## Sus scrofa ALDH9A1 (4-trimethylaminobutyraldehyde dehydrogenase)

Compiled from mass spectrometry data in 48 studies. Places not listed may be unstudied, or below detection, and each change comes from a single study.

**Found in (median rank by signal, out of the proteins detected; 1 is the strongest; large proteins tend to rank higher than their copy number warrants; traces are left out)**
* kidney; rank 19 of 3300 (1 study)
* liver; rank 49 of 3700 (2 studies, 40 to 58)
* ileum; rank 87 of 3300 (1 study)
* jejunum; rank 56 of 1300 (1 study)
* fermented sausage (Sus scrofa with Lactococcus lactis); rank 79 of 1900 (1 study)
* jejunum; rank 120 of 3500 (1 study)
* jejunum (Sus scrofa domesticus with Porcine epidemic diarrhea virus); rank 77 of 1300 (1 study)
* cecum; rank 140 of 3500 (1 study)
* lung; rank 170 of 4600 (1 study)
* pancreas; rank 240 of 6500 (2 studies, 170 to 300)
* pancreatic ductal organoids; rank 280 of 8300 (1 study)
* peripheral blood mononuclear cells; rank 170 of 2800 (1 study)
* lung; rank 220 of 4200 (2 studies, 140 to 300)
* monocyte-derived macrophages; rank 51 of 170 (1 study)
* monocyte-derived macrophages (Sus scrofa with Suid alphaherpesvirus 1); rank 59 of 200 (1 study)
* lung upper lobe; rank 230 of 2900 (1 study)
* lung lower lobe; rank 240 of 3200 (1 study)
* airway leukocytes; rank 210 of 2400 (1 study)
* small intestine submucosa; rank 160 of 1300 (1 study)
* WSL cells; rank 250 of 3300 (2 studies, 110 to 390)
* stomach pylorus; rank 280 of 3000 (1 study)
* monocyte-derived macrophages (Sus scrofa with African swine fever virus); rank 83 of 270 (1 study)
* longissimus dorsi muscle; rank 360 of 5100 (1 study)
* breast; rank 240 of 2200 (1 study)
* endometrium; rank 370 of 5100 (1 study)
* duodenum; rank 340 of 3500 (1 study)
* distal colon; rank 330 of 3200 (1 study)
* right atrium; rank 410 of 5200 (1 study)
* left atrium; rank 440 of 5200 (1 study)
* cerebral cortex; rank 470 of 4600 (1 study)
* stomach fundus; rank 340 of 2400 (1 study)
* caudate nucleus; rank 500 of 5100 (1 study)
* WSL-R cells; rank 150 of 390 (1 study)
* left ventricle; rank 570 of 5000 (1 study)
* right ventricle; rank 610 of 5000 (1 study)
* granulosa cells; rank 550 of 3700 (2 studies, 530 to 570)
* proximal colon; rank 540 of 3500 (1 study)
* skeletal muscle; rank 400 of 1900 (2 studies, 380 to 420)
* artery; rank 420 of 2100 (1 study)
* IPEC-J2 cells (Sus scrofa with Salmonella enterica); rank 440 of 2100 (1 study)
* IPEC-J2 cells; rank 490 of 2000 (1 study)
* sperm; rank 490 of 1800 (1 study)
* vocal fold; rank 500 of 1600 (1 study)
* bladder urothelium; rank 300 of 490 (1 study)
* sperm; rank 560 of 1700 (1 study)
* retina; rank 350 of 630 (2 studies, 340 to 350)
* heart left ventricle; rank 690 of 2400 (2 studies, 480 to 900)
* heart; rank 580 of 1400 (1 study)
* glomerulus; rank 630 of 1400 (1 study)
* heart; rank 870 of 2400 (1 study)
* skeletal muscle; rank 510 of 780 (1 study)
* anterior pituitary cells; rank 1800 of 6400 (1 study)

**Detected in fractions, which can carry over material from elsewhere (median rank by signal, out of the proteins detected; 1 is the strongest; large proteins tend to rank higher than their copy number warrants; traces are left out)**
* kidney, cytosol; rank 13 of 1600 (1 study)
* liver, cytosol; rank 18 of 1300 (1 study)
* liver, microsomes; rank 72 of 1600 (1 study)
* liver, microsomes; rank 81 of 1800 (1 study)
* seminal plasma, extracellular vesicles; rank 100 of 1500 (4 studies, 71 to 120)
* gastric parietal cells, tubulovesicles; rank 320 of 2400 (1 study)
* gastric parietal cells, stimulation-associated vesicles; rank 360 of 2400 (1 study)
* artery, decellularized extracellular matrix; rank 580 of 2400 (1 study)

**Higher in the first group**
* blood plasma of female Yorkshire pigs depleted of abundant proteins, 36 h into the experiment; abdominal sepsis with early APRV vs sham laparotomy: 10× (n=4)
* longissimus dorsi muscle of large-body Lijiang pigs; 6 months vs 0 months old, large-body Lijiang pigs: 2× (n=3)
* longissimus dorsi muscle of small-body Lijiang pigs; 6 months vs 0 months old, small-body Lijiang pigs: 1.8× (n=3)

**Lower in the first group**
* jejunum of 7-day-old piglets; PEDV infection vs uninfected control: 1.5× (n=7)

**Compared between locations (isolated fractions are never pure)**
* gastrointestinal mucus of adult pig; jejunum vs proximal colon: 1.7× higher (n=3)